groEL, Chaperonin GroEL, Flavobacterium johnsoniae

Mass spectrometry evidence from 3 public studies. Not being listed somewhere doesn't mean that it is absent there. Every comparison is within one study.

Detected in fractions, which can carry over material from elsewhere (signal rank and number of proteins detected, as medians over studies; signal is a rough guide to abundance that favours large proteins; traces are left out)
* cultured cells, soluble fraction — rank 30 of 2400 (1 study)
* cultured cells, membranes — rank 96 of 1700 (2 studies, 24 to 170)
* cultured cells, outer membrane — rank 140 of 1800 (1 study)